# Whole-cell proteome of mouse Neuro-2a neuroblastoma cells carrying a lysosomal HA tag [1-250 of 3505]

Neuro-2a is a mouse neuroblastoma line widely used as a model of neuron-like cells. These parental cells carry no human APOE transgene, though their own mouse Apoe gene is intact. They were engineered to express TMEM192-3xHA, a lysosomal membrane protein fused to an HA epitope that is used to pull lysosomes out of cell homogenates. The sample is a detergent lysate of whole, untreated cells.

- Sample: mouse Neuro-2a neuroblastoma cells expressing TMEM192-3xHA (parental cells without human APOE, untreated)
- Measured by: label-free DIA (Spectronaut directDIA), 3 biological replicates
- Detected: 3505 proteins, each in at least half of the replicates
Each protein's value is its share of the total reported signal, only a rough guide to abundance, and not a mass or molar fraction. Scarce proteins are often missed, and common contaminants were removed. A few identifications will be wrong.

Actb (Actin, cytoplasmic 1): 4.9%; H4c1 (Histone H4): 4.8%; H2bc14/H2bc9/H2bc18/… (Histone H2B type 1-M): 3.5%; H2ac20/Hist2h2aa1 (Histone H2A type 2-C): 2.9%; Hspa8 (Heat shock cognate 71 kDa protein): 2.1%; Vim (Vimentin): 2.1%; Hsp90ab1 (Heat shock protein HSP 90-beta): 1.8%; H3c1/H3c2 (Histone H3.1): 1.7%; Hspa5 (Endoplasmic reticulum chaperone BiP): 1.5%.
Prph (Peripherin): 1.2%; Tuba1a (Tubulin alpha-1A chain): 1%; Ppia (Peptidyl-prolyl cis-trans isomerase A): 0.85%; Hsp90b1 (Endoplasmin): 0.76%; Tubb4b (Tubulin beta-4B chain): 0.75%; Hspd1 (60 kDa heat shock protein, mitochondrial): 0.75%; Eef1a2 (Elongation factor 1-alpha 2): 0.75%; Pdia3 (Protein disulfide-isomerase A3): 0.73%; Npm1 (Nucleophosmin): 0.72%.
Calr (Calreticulin): 0.71%; Hspa9 (Stress-70 protein, mitochondrial): 0.7%; Hnrnpa2b1 (Heterogeneous nuclear ribonucleoproteins A2/B1): 0.67%; Ncl (Nucleolin): 0.67%; H1-5 (Histone H1.5): 0.66%; Atp5f1a (ATP synthase F(1) complex subunit alpha, mitochondrial): 0.63%; Hnrnpa1 (Heterogeneous nuclear ribonucleoprotein A1): 0.61%; H1-3 (Histone H1.3): 0.6%; Atp5f1b (ATP synthase F(1) complex catalytic subunit beta, mitochondrial): 0.57%.
Eef2 (Elongation factor 2): 0.55%; Mdh2 (Malate dehydrogenase, mitochondrial): 0.54%; Eno1 (Alpha-enolase): 0.53%; Eef1a1 (Elongation factor 1-alpha 1): 0.48%; Hnrnpu (Heterogeneous nuclear ribonucleoprotein U): 0.47%; Hnrnpk (Heterogeneous nuclear ribonucleoprotein K): 0.45%; Gapdh (Glyceraldehyde-3-phosphate dehydrogenase): 0.45%; Got2 (Aspartate aminotransferase, mitochondrial): 0.45%; H2bc26/H2bu2 (Histone H2B type 3-B): 0.45%.
Hspe1 (10 kDa heat shock protein, mitochondrial): 0.43%; Canx (Calnexin): 0.41%; Aco2 (Aconitate hydratase, mitochondrial): 0.38%; Map1b (Microtubule-associated protein 1B): 0.37%; Stip1 (Stress-induced-phosphoprotein 1): 0.37%; P4hb (Protein disulfide-isomerase): 0.34%; Slc25a5 (ADP/ATP translocase 2): 0.34%; Lgals1 (Galectin-1): 0.3%; Ddx5 (Probable ATP-dependent RNA helicase DDX5): 0.3%.
Hnrnpm (Heterogeneous nuclear ribonucleoprotein M): 0.29%; Nme2 (Nucleoside diphosphate kinase B): 0.29%; Hyou1 (Hypoxia up-regulated protein 1): 0.27%; Ywhag (14-3-3 protein gamma): 0.26%; Myh9 (Myosin-9): 0.26%; Shmt2 (Serine hydroxymethyltransferase, mitochondrial): 0.26%; Rps27a (Ubiquitin-ribosomal protein eS31 fusion protein): 0.25%; Lmna (Prelamin-A/C): 0.25%; Hsp90aa1 (Heat shock protein HSP 90-alpha): 0.24%.
Aldoa (Fructose-bisphosphate aldolase A): 0.24%; Hnrnpa3 (Heterogeneous nuclear ribonucleoprotein A3): 0.24%; Rps3a (Small ribosomal subunit protein eS1): 0.23%; Dpysl3 (Dihydropyrimidinase-related protein 3): 0.23%; Sfpq (Splicing factor, proline- and glutamine-rich): 0.22%; Rpl4 (Large ribosomal subunit protein uL4): 0.22%; Pkm (Pyruvate kinase PKM): 0.22%; Tagln2 (Transgelin-2): 0.21%; Rpl6 (Large ribosomal subunit protein eL6): 0.2%.
H1-4 (Histone H1.4): 0.2%; Mif (Macrophage migration inhibitory factor): 0.2%; Ywhaz (14-3-3 protein zeta/delta): 0.2%; Vcp (Transitional endoplasmic reticulum ATPase): 0.2%; Ddx17 (Probable ATP-dependent RNA helicase DDX17): 0.19%; Cs (Citrate synthase, mitochondrial): 0.19%; Hnrnph1 (Heterogeneous nuclear ribonucleoprotein H): 0.19%; Tubb2a (Tubulin beta-2A chain): 0.19%; Plec (Plectin): 0.18%.
Rps4x (Small ribosomal subunit protein eS4): 0.18%; Hnrnpab (Heterogeneous nuclear ribonucleoprotein A/B): 0.18%; Slc25a4 (ADP/ATP translocase 1): 0.18%; Sptan1 (Spectrin alpha chain, non-erythrocytic 1): 0.18%; Hnrnpl (Heterogeneous nuclear ribonucleoprotein L): 0.18%; Hnrnpc (Heterogeneous nuclear ribonucleoproteins C1/C2): 0.18%; Rps18 (Small ribosomal subunit protein uS13): 0.17%; Vdac1 (Non-selective voltage-gated ion channel VDAC1): 0.17%; Calm1/Calm2/Calm3 (Calmodulin-1): 0.17%.
Uchl1 (Ubiquitin carboxyl-terminal hydrolase isozyme L1): 0.17%; Rps8 (Small ribosomal subunit protein eS8): 0.17%; Cfl1 (Cofilin-1): 0.16%; H1-2 (Histone H1.2): 0.16%; Pdia4 (Protein disulfide-isomerase A4): 0.16%; Prdx1 (Peroxiredoxin-1): 0.16%; Top2a (DNA topoisomerase 2-alpha): 0.16%; Mybbp1a (Myb-binding protein 1A): 0.16%; Eprs1 (Bifunctional glutamate/proline--tRNA ligase): 0.15%.
Ddx21 (Nucleolar RNA helicase 2): 0.15%; Rps14 (Small ribosomal subunit protein uS11): 0.15%; Rpl13 (Large ribosomal subunit protein eL13): 0.15%; Nono (Non-POU domain-containing octamer-binding protein): 0.15%; Vgf (Neurosecretory protein VGF): 0.15%; Rpl12 (Large ribosomal subunit protein uL11): 0.15%; Ppib (Peptidyl-prolyl cis-trans isomerase B): 0.15%; Tubb5 (Tubulin beta-5 chain): 0.15%; Rps6 (Small ribosomal subunit protein eS6): 0.15%.
Cct8 (T-complex protein 1 subunit theta): 0.14%; St13 (Hsc70-interacting protein): 0.14%; Rpl5 (Large ribosomal subunit protein uL18): 0.14%; Snd1 (Staphylococcal nuclease domain-containing protein 1): 0.14%; Sptbn1 (Spectrin beta chain, non-erythrocytic 1): 0.14%; Cct3 (T-complex protein 1 subunit gamma): 0.14%; Rps19 (Small ribosomal subunit protein eS19): 0.14%; Pcbp2 (Poly(rC)-binding protein 2): 0.14%; Pa2g4 (Proliferation-associated protein 2G4): 0.13%.
Ddx39b (Spliceosome RNA helicase Ddx39b): 0.13%; Rplp2 (Large ribosomal subunit protein P2): 0.13%; Acly (ATP-citrate synthase): 0.13%; Rps25 (Small ribosomal subunit protein eS25): 0.13%; Ptma (Prothymosin alpha): 0.13%; Pabpc1 (Polyadenylate-binding protein 1): 0.13%; Ldha (L-lactate dehydrogenase A chain): 0.13%; Rbmx (RNA-binding motif protein, X chromosome): 0.13%; Cct4 (T-complex protein 1 subunit delta): 0.13%.
Rps3 (Small ribosomal subunit protein uS3): 0.13%; Trim28 (Transcription intermediary factor 1-beta): 0.13%; Srsf1 (Serine/arginine-rich splicing factor 1): 0.12%; Rpl8 (Large ribosomal subunit protein uL2): 0.12%; Basp1 (Brain acid soluble protein 1): 0.12%; Phb1 (Prohibitin 1): 0.12%; Elavl1 (ELAV-like protein 1): 0.12%; Eif5a (Eukaryotic translation initiation factor 5A-1): 0.12%; Eef1g (Elongation factor 1-gamma): 0.12%.
Rpl7 (Large ribosomal subunit protein uL30): 0.12%; Phgdh (D-3-phosphoglycerate dehydrogenase): 0.12%; Chgb (Secretogranin-1): 0.12%; Ptges3 (Prostaglandin E synthase 3): 0.12%; Cltc (Clathrin heavy chain 1): 0.12%; Lrrc59 (Leucine-rich repeat-containing protein 59): 0.12%; Pdia6 (Protein disulfide-isomerase A6): 0.12%; Immt (MICOS complex subunit Mic60): 0.12%; Rps2 (Small ribosomal subunit protein uS5): 0.11%.
Nudc (Nuclear migration protein nudC): 0.11%; Flna (Filamin-A): 0.11%; Rpl7a (Large ribosomal subunit protein eL8): 0.11%; Rps13 (Small ribosomal subunit protein uS15): 0.11%; Khsrp (Far upstream element-binding protein 2): 0.11%; Cyb5r3 (NADH-cytochrome b5 reductase 3): 0.11%; Fus (RNA-binding protein FUS): 0.11%; Acta2/Actg2/Actc1 (Actin, aortic smooth muscle): 0.11%; Ddx3x (ATP-dependent RNA helicase DDX3X): 0.11%.
Slc3a2 (Amino acid transporter heavy chain SLC3A2): 0.11%; Vars1 (Valine--tRNA ligase): 0.11%; Rpl17 (Large ribosomal subunit protein uL22): 0.11%; Rpl23 (Large ribosomal subunit protein uL14): 0.11%; Cct2 (T-complex protein 1 subunit beta): 0.11%; Mthfd1l (Monofunctional C1-tetrahydrofolate synthase, mitochondrial): 0.11%; Fasn (Fatty acid synthase): 0.11%; Matr3 (Matrin-3): 0.11%; Rpl26 (Large ribosomal subunit protein uL24): 0.11%.
Dhx9 (ATP-dependent RNA helicase A): 0.1%; Rasl2-9 (GTP-binding nuclear protein Ran, testis-specific isoform): 0.1%; H1-0 (Histone H1.0): 0.1%; Slc25a3 (Solute carrier family 25 member 3): 0.1%; Rpsa (Small ribosomal subunit protein uS2): 0.1%; Tpi1 (Triosephosphate isomerase): 0.1%; Rpl10 (Large ribosomal subunit protein uL16): 0.1%; Rpn1 (Dolichyl-diphosphooligosaccharide--protein glycosyltransferase subunit 1): 0.1%; Hsph1 (Heat shock protein 105 kDa): 0.1%.
Rpl27 (Large ribosomal subunit protein eL27): 0.1%; Tmpo (Lamina-associated polypeptide 2, isoforms alpha/zeta): 0.099%; Rps16 (Small ribosomal subunit protein uS9): 0.098%; Rpl11 (Large ribosomal subunit protein uL5): 0.097%; Rack1 (Small ribosomal subunit protein RACK1): 0.097%; Fkbp4 (Peptidyl-prolyl cis-trans isomerase FKBP4): 0.097%; Hnrnpf (Heterogeneous nuclear ribonucleoprotein F): 0.096%; Rplp0 (Large ribosomal subunit protein uL10): 0.095%; Hmgb2 (High mobility group protein B2): 0.095%.
Cacybp (Calcyclin-binding protein): 0.094%; Fscn1 (Fascin): 0.093%; Cct7 (T-complex protein 1 subunit eta): 0.093%; Atp5po (ATP synthase peripheral stalk subunit OSCP, mitochondrial): 0.092%; Arhgdia (Rho GDP-dissociation inhibitor 1): 0.092%; Rpl3 (Large ribosomal subunit protein uL3): 0.092%; Ganab (Neutral alpha-glucosidase AB): 0.092%; Pebp1 (Phosphatidylethanolamine-binding protein 1): 0.091%; Rps11 (Small ribosomal subunit protein uS17): 0.09%.
Rps5 (Small ribosomal subunit protein uS7): 0.09%; Vdac2 (Non-selective voltage-gated ion channel VDAC2): 0.089%; Rps28 (Small ribosomal subunit protein eS28): 0.089%; Aldh18a1 (Delta-1-pyrroline-5-carboxylate synthase): 0.088%; Srsf3 (Serine/arginine-rich splicing factor 3): 0.088%; Rtn4 (Reticulon-4): 0.088%; Eef1b (Elongation factor 1-beta): 0.088%; Ogdh (2-oxoglutarate dehydrogenase complex component E1): 0.087%; Rpl23a (Large ribosomal subunit protein uL23): 0.087%.
Dync1h1 (Cytoplasmic dynein 1 heavy chain 1): 0.086%; Rps20 (Small ribosomal subunit protein uS10): 0.085%; Asns (Asparagine synthetase [glutamine-hydrolyzing]): 0.085%; Hspa4 (Heat shock 70 kDa protein 4): 0.085%; Eif4a1 (Eukaryotic initiation factor 4A-I): 0.085%; Lrpprc (Leucine-rich PPR motif-containing protein, mitochondrial): 0.085%; Vapa (Vesicle-associated membrane protein-associated protein A): 0.085%; Stmn1 (Stathmin): 0.084%; Rps9 (Small ribosomal subunit protein uS4): 0.084%.
Lmnb1 (Lamin-B1): 0.084%; Fbl (rRNA 2'-O-methyltransferase fibrillarin): 0.083%; Rrbp1 (Ribosome-binding protein 1): 0.083%; Rps15a (Small ribosomal subunit protein uS8): 0.083%; Snu13 (NHP2-like protein 1): 0.082%; Rcc2 (Protein RCC2): 0.082%; Mia3 (Transport and Golgi organization protein 1 homolog): 0.082%; Rps7 (Small ribosomal subunit protein eS7): 0.082%; Rpl27a (Large ribosomal subunit protein uL15): 0.082%.
Rpl31 (Large ribosomal subunit protein eL31): 0.081%; Eif3a (Eukaryotic translation initiation factor 3 subunit A): 0.081%; H1-1 (Histone H1.1): 0.08%; Prdx4 (Peroxiredoxin-4): 0.08%; Rps21 (Small ribosomal subunit protein eS21): 0.079%; Tkt (Transketolase): 0.079%; H2ac4/H2ac6/H2ac7/… (Histone H2A type 1-B): 0.079%; Phb2 (Prohibitin-2): 0.078%; Tpm3 (Tropomyosin alpha-3 chain): 0.078%.
Rps10 (Small ribosomal subunit protein eS10): 0.078%; Prep (Prolyl endopeptidase): 0.077%; H2az1/H2az2 (Histone H2A.Z): 0.077%; Rpl14 (Large ribosomal subunit protein eL14): 0.077%; Uba1 (Ubiquitin-like modifier-activating enzyme 1): 0.076%; Rpl10a (Large ribosomal subunit protein uL1): 0.076%; Akap12 (A-kinase anchor protein 12): 0.075%; Pcbp1 (Poly(rC)-binding protein 1): 0.075%; Ywhaq (14-3-3 protein theta): 0.075%.
Uqcrc1 (Cytochrome b-c1 complex subunit 1, mitochondrial): 0.075%; Atp2a2 (Sarcoplasmic/endoplasmic reticulum calcium ATPase 2): 0.074%; Prdx2 (Peroxiredoxin-2): 0.074%; Ybx1 (Y-box-binding protein 1): 0.074%; Srsf2 (Serine/arginine-rich splicing factor 2): 0.073%; Pck2 (Phosphoenolpyruvate carboxykinase [GTP], mitochondrial): 0.073%; Serbp1 (SERPINE1 mRNA-binding protein 1): 0.072%; Lonp1 (Lon protease homolog, mitochondrial): 0.072%; Srsf7 (Serine/arginine-rich splicing factor 7): 0.072%.
Cct6a (T-complex protein 1 subunit zeta): 0.072%; H2ax (Histone H2AX): 0.072%; Cct5 (T-complex protein 1 subunit epsilon): 0.072%; Rpl35a (Large ribosomal subunit protein eL33): 0.071%; Prkar1a (cAMP-dependent protein kinase type I-alpha regulatory subunit): 0.071%; Sdha (Succinate dehydrogenase [ubiquinone] flavoprotein subunit, mitochondrial): 0.071%; Rpl36 (Large ribosomal subunit protein eL36): 0.071%; Rpl34 (Large ribosomal subunit protein eL34): 0.07%; Cox4i1 (Cytochrome c oxidase subunit 4 isoform 1, mitochondrial): 0.07%.
Psap (Prosaposin): 0.07%; Khdrbs1 (KH domain-containing, RNA-binding, signal transduction-associated protein 1): 0.069%; Nop56 (Nucleolar protein 56): 0.068%; Tcp1 (T-complex protein 1 subunit alpha): 0.068%; Rpl18 (Large ribosomal subunit protein eL18): 0.067%; Gars1 (Glycine--tRNA ligase): 0.067%; Actn1 (Alpha-actinin-1): 0.067%.

Histones, actin, cytosolic and ER chaperones (HSC70, HSP90, BiP, calreticulin) and translation factors lead the list, as expected for a proliferating cell line. Vimentin and peripherin, intermediate filaments typical of neuroblastoma and peripheral neurons, rank high, consistent with the neural-crest origin of the line.